== Drosophila melanogaster TpnC73F, Troponin C, isoform 3 ==

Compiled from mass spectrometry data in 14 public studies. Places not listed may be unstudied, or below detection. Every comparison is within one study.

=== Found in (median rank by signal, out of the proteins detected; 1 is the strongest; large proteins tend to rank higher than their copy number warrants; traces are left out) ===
* female reproductive tract; rank 76 of 1700 (1 study)
* prepupa; rank 390 of 6900 (1 study)
* flight muscle; rank 290 of 2200 (1 study)
* larva; rank 560 of 5100 (2 studies, 86 to 1000)
* whole body; rank 740 of 3100 (3 studies, 330 to 1600)
* midgut; rank 700 of 1900 (2 studies, 480 to 920)
* head; rank 1400 of 5300 (3 studies, 1300 to 4600)
* testis; rank 2900 of 5700 (1 study)

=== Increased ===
* P. entomophila infection (16 h) vs uninfected — dissected guts of adult female Drosophila melanogaster — 1.7-fold (n=5)
* salm knockdown vs wild type — indirect flight muscles of adult Drosophila melanogaster — 1.5-fold (n=2)